Title: PP_2233 (Hydrolase, isochorismatase family) in Pseudomonas putida

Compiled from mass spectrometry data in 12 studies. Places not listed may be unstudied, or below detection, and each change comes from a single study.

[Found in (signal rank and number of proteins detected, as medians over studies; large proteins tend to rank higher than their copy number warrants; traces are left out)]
cultured cells  rank 700 of 2100 (12 studies, middle half 610 to 860)

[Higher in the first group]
fleQ deletion vs parent strain — engineered Pseudomonas putida KT2440 strain 2162 cells — 1.6x (n=4)
gacA deletion vs parent strain — engineered Pseudomonas putida KT2440 strain 2162 cells — 7.4x (n=4)
evolved strain LSM1 vs parental strain JE3692, both in high sugar mixture medium — cells of engineered Pseudomonas putida KT2440 strains — 1.9x (n=4)
48 h vs 8 h in tubes — Pseudomonas putida KT2440 engineered strain 2595 — 1.5x (n=3)
CRISPRi PP_0751+PP_4191 vs control strain — Pseudomonas putida KT2440 CRISPRi strains engineered for isoprenol production — 2x (n=3)
CRISPRi PP_0751+PP_4192 vs control strain — Pseudomonas putida KT2440 CRISPRi strains engineered for isoprenol production — 2.8x (n=3)

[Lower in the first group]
L-malate added to D-alanine vs D-alanine alone — engineered Pseudomonas putida KT2440 strain grown in M9 minimal medium — 1.6x (n=3)
isoprenol vs no isoprenol — Pseudomonas putida KT2440 strain HGL0496 cultured in M9 glucose medium — 1.9x (n=3)
isoprenol vs no isoprenol — Pseudomonas putida KT2440 strain HGL0500 cultured in M9 glucose medium — 2x (n=3)
isoprenol vs no isoprenol — Pseudomonas putida KT2440 strain HGL0638 cultured in M9 glucose medium — 3.1x (n=3)
isoprenol vs no isoprenol — Pseudomonas putida KT2440 strain HGL0640 cultured in M9 glucose medium — 2.5x (n=3)
CRISPRi of PP_0812, PP_0815 vs control strain — Pseudomonas putida KT2440 isoprenol-producing CRISPRi strains — 2.7x (n=3)
CRISPRi of PP_0812, PP_1769 vs control strain — Pseudomonas putida KT2440 isoprenol-producing CRISPRi strains — 2.5x (n=3)
CRISPRi of PP_0812, PP_4189 vs control strain — Pseudomonas putida KT2440 isoprenol-producing CRISPRi strains — 2.7x (n=3)
CRISPRi of PP_0813, PP_0814, PP_1769 vs control strain — Pseudomonas putida KT2440 isoprenol-producing CRISPRi strains — 4.4x (n=3)
CRISPRi of PP_0813, PP_0814 vs control strain — Pseudomonas putida KT2440 isoprenol-producing CRISPRi strains — 2.7x (n=3)
CRISPRi PP_0368+PP_0437 vs control strain — Pseudomonas putida KT2440 CRISPRi strains engineered for isoprenol production — 2x (n=3)
CRISPRi PP_0368+PP_0751+PP_0812+PP_0815 vs control strain — Pseudomonas putida KT2440 CRISPRi strains engineered for isoprenol production — 1.5x (n=3)
CRISPRi PP_0368+PP_0751+PP_0812 vs control strain — Pseudomonas putida KT2440 CRISPRi strains engineered for isoprenol production — 2.9x (n=3)
CRISPRi PP_0368+PP_0751+PP_0813 vs control strain — Pseudomonas putida KT2440 CRISPRi strains engineered for isoprenol production — 2.8x (n=3); this study has 12 more such comparisons
0.5 uM PQQ vs DMSO, start-phase culture — Pseudomonas putida KT2440 cells — 1.6x (n=4)
50 uM PQQ vs DMSO, start-phase culture — Pseudomonas putida KT2440 cells — 1.7x (n=4)